Title: Sus scrofa MBP (Myelin basic protein)

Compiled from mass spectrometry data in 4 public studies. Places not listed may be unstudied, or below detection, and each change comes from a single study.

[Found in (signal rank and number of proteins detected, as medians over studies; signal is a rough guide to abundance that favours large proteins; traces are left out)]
caudate nucleus [no. 6 of 5100 (1 study)]
cerebral cortex [no. 18 of 4600 (1 study)]
pancreas [no. 1100 of 6000 (1 study)]
longissimus dorsi muscle [no. 1200 of 5100 (1 study)]
skeletal muscle [no. 1700 of 3000 (1 study)]